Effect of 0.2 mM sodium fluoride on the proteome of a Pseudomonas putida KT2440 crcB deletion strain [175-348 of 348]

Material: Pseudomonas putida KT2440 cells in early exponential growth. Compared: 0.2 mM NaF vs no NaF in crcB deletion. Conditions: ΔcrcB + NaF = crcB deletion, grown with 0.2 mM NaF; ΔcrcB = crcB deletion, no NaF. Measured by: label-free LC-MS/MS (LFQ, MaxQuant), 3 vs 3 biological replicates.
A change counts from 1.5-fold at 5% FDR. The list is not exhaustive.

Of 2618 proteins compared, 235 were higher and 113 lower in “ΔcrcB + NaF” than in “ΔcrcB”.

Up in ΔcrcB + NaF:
  PP_3091 (ImcF-like family protein): 2.1-fold, 3/3 agree
  PP_2088 (RNA polymerase sigma factor SigX): 2.1-fold, 2/2 agree
  pagL-I (Lipid A deacylase): 2.1-fold, 3/3 agree
  aroF-I (Phospho-2-dehydro-3-deoxyheptonate aldolase): 2.1-fold, 3/3 agree
  ampC (Beta-lactamase): 2.1-fold, 3/3 agree
  pcaC (4-carboxymuconolactone decarboxylase): 2.1-fold, 3/3 agree
  PP_5516 (Uncharacterized protein): 2.1-fold, 3/3 agree
  PP_5037 (Outer membrane lipoprotein Blc): 2.1-fold, 3/3 agree
  PP_2628 (Uncharacterized ABC transporter ATP-binding protein HI_1051): 2.1-fold, 3/3 agree
  tal (Transaldolase): 2.1-fold, 3/3 agree
  rpoE (RNA polymerase sigma factor): 2.1-fold, 3/3 agree
  PP_1633 (Quorum-sensing-regulated virulence factor): 2-fold, 3/3 agree
  PP_2182 (ProQ domain-containing protein): 2-fold, 3/3 agree
  PP_3415 (Transcriptional regulator, LacI family): 2-fold, 3/3 agree
  greB (Transcription elongation factor GreB): 2-fold, 3/3 agree
  PP_3174 (Putative Oxidoreductase): 2-fold, 3/3 agree
  cysD (Sulfate adenylyltransferase subunit 2): 2-fold, 3/3 agree
  pxpA1 (5-oxoprolinase subunit A 1): 2-fold, 3/3 agree
  PP_3107 (DUF1795 domain-containing protein): 2-fold, 3/3 agree
  PP_0173 (Putative transcriptional factor-related protein): 2-fold, 3/3 agree
  PP_0886 (DUF541 domain-containing protein): 2-fold, 3/3 agree
  aroQ1 (3-dehydroquinate dehydratase 1): 2-fold, 3/3 agree
  PP_0657 (Putative Amino acid ABC transporter, periplasmic amino acid-binding protein): 2-fold, 3/3 agree
  betI (HTH-type transcriptional regulator BetI): 2-fold, 3/3 agree
  pucL (2-oxo-4-hydroxy-4-carboxy-5-ureidoimidazoline decarboxylase): 2-fold, 3/3 agree
  PP_3904 (Uncharacterized protein): 2-fold, 3/3 agree
  asd (Aspartate-semialdehyde dehydrogenase): 2-fold, 3/3 agree
  PP_3535 (Glutathione hydrolase proenzyme): 2-fold, 3/3 agree
  prc (Tail-specific protease prc): 2-fold, 3/3 agree
  modR (Molybdate transport regulator): 1.9-fold, 3/3 agree
  PP_1502 (OmpA family protein): 1.9-fold, 3/3 agree
  PP_2891 (Acetyltransferase, GNAT family): 1.9-fold, 3/3 agree
  pcaD (3-oxoadipate enol-lactonase 2): 1.9-fold, 3/3 agree
  thrC (Threonine synthase): 1.9-fold, 3/3 agree
  puuE (Allantoinase): 1.9-fold, 3/3 agree
  minC (Probable septum site-determining protein MinC): 1.9-fold, 3/3 agree
  tpx (Thiol peroxidase): 1.9-fold, 3/3 agree
  oprI (Major outer membrane lipoprotein): 1.9-fold, 3/3 agree
  amn (AMP nucleosidase): 1.9-fold, 3/3 agree
  PP_1389 (Oxaloacetate decarboxylase): 1.9-fold, 3/3 agree
  PP_3534 (Transcriptional regulator, LysR family): 1.9-fold, 3/3 agree
  PP_2447 (Peptidase C39 family protein): 1.9-fold, 3/3 agree
  PP_2053 (DUF3144 domain-containing protein): 1.9-fold, 3/3 agree
  PP_1207 (HIT domain-containing protein): 1.9-fold, 3/3 agree
  PP_2190 (Uncharacterized protein): 1.9-fold, 2/2 agree
  PP_4738 (Uncharacterized protein): 1.9-fold, 3/3 agree
  mobA (Molybdenum cofactor guanylyltransferase): 1.8-fold, 3/3 agree
  yehX (ABC transporter ATP-binding subunit): 1.8-fold, 3/3 agree
  yghU (GSH-dependent disulfide bond oxidoreductase): 1.8-fold, 3/3 agree
  xenA (XenA): 1.8-fold, 3/3 agree
  trx (Thioredoxin): 1.8-fold, 3/3 agree
  yeaE (Methylglyoxal reductase): 1.8-fold, 3/3 agree
  PP_0423 (BPL/LPL catalytic domain-containing protein): 1.8-fold, 3/3 agree
  PP_3067 (PIN_8 domain-containing protein): 1.8-fold, 3/3 agree
  PP_4233 (Putative Oxidoreductase, small subunit): 1.8-fold, 3/3 agree
  PP_1310 (Hydrolase_4 domain-containing protein): 1.8-fold, 3/3 agree
  PP_2105 (DUF883 domain-containing protein): 1.8-fold, 3/3 agree
  PP_5157 (Solute-binding protein family 3/N-terminal domain-containing protein): 1.8-fold, 3/3 agree
  pagL-II (Lipid A deacylase): 1.8-fold, 3/3 agree
  PP_1821 (Glutathione S-transferase family protein): 1.8-fold, 3/3 agree
  PP_3563 (SCP domain-containing protein): 1.8-fold, 3/3 agree
  mmsA-I (Methylmalonate-semialdehyde dehydrogenase): 1.8-fold, 3/3 agree
  moaC (Cyclic pyranopterin monophosphate synthase): 1.8-fold, 3/3 agree
  PP_0969 (Transcriptional regulator, GntR family): 1.8-fold, 2/2 agree
  rpoS (RNA polymerase sigma factor RpoS): 1.8-fold, 3/3 agree
  PP_2323 (N-acetyltransferase domain-containing protein): 1.8-fold, 3/3 agree
  PP_2536 (Glutathione S-transferase family protein): 1.8-fold, 3/3 agree
  cysNC (Sulfate adenylyltransferase subunit 1): 1.7-fold, 3/3 agree
  PP_3662 (AMP nucleosidase): 1.7-fold, 3/3 agree
  ampD (N-acetyl-anhydromuramyl-L-alanine-amidase): 1.7-fold, 3/3 agree
  fdhD (Sulfur carrier protein FdhD): 1.7-fold, 3/3 agree
  hslR (Heat shock protein 15): 1.7-fold, 3/3 agree
  gcvH1 (Glycine cleavage system H protein 1): 1.7-fold, 3/3 agree
  PP_5202 (Cell division protein ZapA): 1.7-fold, 3/3 agree
  pdxJ (Pyridoxine 5'-phosphate synthase): 1.7-fold, 3/3 agree
  PP_0153 (YjiS-like domain-containing protein): 1.7-fold, 3/3 agree
  pucM (5-hydroxyisourate hydrolase): 1.7-fold, 3/3 agree
  PP_0203 (Putative dipeptidase): 1.7-fold, 3/3 agree
  PP_4770 (DUF2076 domain-containing protein): 1.7-fold, 3/3 agree
  PP_2343 (Zeta_toxin domain-containing protein): 1.7-fold, 3/3 agree
  PP_0596 (Omega-amino acid--pyruvate aminotransferase): 1.7-fold, 3/3 agree
  PP_2352 (Cell division protein ZapE): 1.7-fold, 3/3 agree
  PP_2462 (Lipoprotein): 1.7-fold, 3/3 agree
  maeB (Malic enzyme B): 1.7-fold, 3/3 agree
  PP_5641 (Uncharacterized protein): 1.7-fold, 3/3 agree
  PP_5526 (Uncharacterized protein): 1.7-fold, 3/3 agree
  PP_5488 (Uncharacterized protein): 1.7-fold, 3/3 agree
  PP_5147 (Hydrolase, haloacid dehalogenase-like family): 1.7-fold, 3/3 agree
  PP_4200 (PBPb domain-containing protein): 1.6-fold, 3/3 agree
  PP_1876 (Putative ATP/GTP-binding protein of the AAA+ family): 1.6-fold, 3/3 agree
  PP_0574 (DNA-binding response regulator, LuxR family): 1.6-fold, 3/3 agree
  PP_4588 (Putative oxidoreductase (Nitroreductase family)): 1.6-fold, 3/3 agree
  PP_5620 (MAE-28990/MAE-18760-like HEPN domain-containing protein): 1.6-fold, 3/3 agree
  dsbC (Thiol:disulfide interchange protein): 1.6-fold, 3/3 agree
  yciI (Putative enzyme): 1.6-fold, 3/3 agree
  dgt (Deoxyguanosinetriphosphate triphosphohydrolase-like protein): 1.6-fold, 3/3 agree
  argE (Acetylornithine deacetylase): 1.6-fold, 3/3 agree
  yejA (Microcin C transporter-periplasmic binding protein): 1.6-fold, 3/3 agree
  PP_2306 (Lipoprotein): 1.6-fold, 3/3 agree
  PP_0017 (Putative transcriptional regulator): 1.6-fold, 3/3 agree
  PP_4665 (Cupin_3 domain-containing protein): 1.6-fold, 3/3 agree
  osmC (Stress-induced peroxiredoxin, lipoyl-dependent peroxidase): 1.6-fold, 3/3 agree
  PP_4574 (VWA domain-containing protein): 1.6-fold, 3/3 agree
  tas (Putative NAD(P)-linked reductase): 1.6-fold, 3/3 agree
  PP_2583 (Acetyltransferase, GNAT family): 1.6-fold, 3/3 agree
  fumC (Fumarate hydratase class II): 1.6-fold, 3/3 agree
  PP_1720 (Alcohol dehydrogenase, zinc-containing): 1.6-fold, 3/3 agree
  PP_0335 (Glutathione S-transferase family protein): 1.6-fold, 3/3 agree
  PP_3758 (Histidine kinase): 1.6-fold, 3/3 agree
  amaC (Aminotransferase): 1.6-fold, 3/3 agree
  ilvI (Acetolactate synthase): 1.6-fold, 3/3 agree
  PP_4855 (Osmotically-inducible lipoprotein OsmE): 1.6-fold, 3/3 agree
  PP_5477 (Uncharacterized protein): 1.6-fold, 3/3 agree
  minE (Cell division topological specificity factor): 1.6-fold, 3/3 agree
  tdcG-I (L-serine dehydratase): 1.6-fold, 3/3 agree
  PP_3775 (Putative sarcosine oxidase): 1.6-fold, 3/3 agree
  PP_4104 (Glutathione S-transferase family protein): 1.6-fold, 3/3 agree
  PP_5077 (SPOR domain-containing protein): 1.6-fold, 3/3 agree
  PP_5703 (Putative type 3 effector HopPmaJ): 1.6-fold, 3/3 agree
  potF-II (Putrescine-binding periplasmic protein): 1.6-fold, 3/3 agree
  PP_4231 (Putative Xanthine dehydrogenase accessory factor): 1.6-fold, 3/3 agree
  PP_1475 (CAIB/BAIF family protein): 1.6-fold, 3/3 agree
  PP_3496 (Endoribonuclease L-PSP): 1.6-fold, 3/3 agree
  PP_0971 (SnoaL-like domain-containing protein): 1.6-fold, 3/3 agree
  cysA (Sulfate/thiosulfate import ATP-binding protein CysA): 1.6-fold, 3/3 agree
  PP_4041 (Putative glycoside hydrolase): 1.6-fold, 3/3 agree
  calA (Coniferyl alcohol dehydrogenase): 1.5-fold, 3/3 agree
  hexR (HTH-type transcriptional regulator HexR): 1.5-fold, 3/3 agree
  PP_3108 (Rhs-related protein): 1.5-fold, 3/3 agree
  PP_2507 (Oxidoreductase, short-chain dehydrogenase/reductase family): 1.5-fold, 3/3 agree
  nikA (Nickel ABC transporter periplasmic binding protein): 1.5-fold, 3/3 agree
  moaE (Molybdopterin synthase catalytic subunit): 1.5-fold, 3/3 agree
  PP_2947 (Putative Transcriptional regulator MvaT, P16 subunit): 1.5-fold, 3/3 agree
  cti (Esterified fatty acid cis/trans isomerase): 1.5-fold, 3/3 agree
  PP_2912 (Non-specific serine/threonine protein kinase): 1.5-fold, 3/3 agree
  cspA-I (Major cold shock protein): 1.5-fold, 3/3 agree
  PP_2461 (Uncharacterized protein): 1.5-fold, 3/3 agree
  PP_4573 (ATPase, AAA family): 1.5-fold, 3/3 agree
  PP_1518 (DUF4197 domain-containing protein): 1.5-fold, 3/3 agree
  allE (Putative S-ureidoglycine aminohydrolase): 1.5-fold, 3/3 agree
  PP_3693 (Putative Transcriptional regulator MvaT, P16 subunit): 1.5-fold, 3/3 agree
  PP_4768 (Exonuclease): 1.5-fold, 3/3 agree
  metR-I (HTH-type transcriptional regulator MetR): 1.5-fold, 3/3 agree
  PP_5070 (ParA family protein): 1.5-fold, 3/3 agree

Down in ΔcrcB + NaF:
  rhlE (ATP-dependent RNA helicase RhlE): 1.6-fold, 3/3 agree
  PP_2185 (Formate dehydrogenase): 1.6-fold, 3/3 agree
  fliS (Flagellar secretion chaperone FliS): 1.6-fold, 3/3 agree
  rimM (Ribosome maturation factor RimM): 1.6-fold, 3/3 agree
  prfC (Peptide chain release factor 3): 1.6-fold, 3/3 agree
  hslV (ATP-dependent protease subunit HslV): 1.6-fold, 3/3 agree
  htpG (Chaperone protein HtpG): 1.5-fold, 3/3 agree
  PP_0639 (DUF4276 family protein): 1.5-fold, 3/3 agree
  PP_5319 (Lipoprotein): 1.5-fold, 3/3 agree
  rsmB (Ribosomal RNA small subunit methyltransferase B): 1.5-fold, 3/3 agree
  PP_4306 (Methyltrans_SAM domain-containing protein): 1.5-fold, 3/3 agree
  fabF (3-oxoacyl-[acyl-carrier-protein] synthase 2): 1.5-fold, 3/3 agree
  yhgF (Putative transcriptional accessory protein): 1.5-fold, 3/3 agree
  fusA (Elongation factor G 1): 1.5-fold, 3/3 agree
  purN (Phosphoribosylglycinamide formyltransferase): 1.5-fold, 3/3 agree
  PP_4589 (D-isomer specific 2-hydroxyacid dehydrogenase family protein): 1.5-fold, 3/3 agree
  rsfS (Ribosomal silencing factor RsfS): 1.5-fold, 3/3 agree
  thiI (tRNA sulfurtransferase): 1.5-fold, 3/3 agree
  obg (GTPase Obg): 1.5-fold, 3/3 agree
  PP_3234 (Heat shock protein, HSP20 family): 1.5-fold, 3/3 agree
  yhiN (Putative oxidoreductase with FAD/NAD(P)-binding domain): 1.5-fold, 3/3 agree
  trhO (tRNA uridine(34) hydroxylase): 1.5-fold, 3/3 agree
  suhB (Inositol-1-monophosphatase): 1.5-fold, 3/3 agree
  opdC (Histidine-specific outer membrane porin D): 1.5-fold, 3/3 agree
  rlmM (Ribosomal RNA large subunit methyltransferase M): 1.5-fold, 3/3 agree
  PP_0546 (Sigma-54 dependent transcriptional regulator): 1.5-fold, 3/3 agree
  rseP (Zinc metalloprotease): 1.5-fold, 3/3 agree
  nuoI (NADH-quinone oxidoreductase subunit I): 1.5-fold, 3/3 agree
  prs (Ribose-phosphate pyrophosphokinase): 1.5-fold, 3/3 agree
  PP_4018 (Acetyltransferase, GNAT family): 1.5-fold, 3/3 agree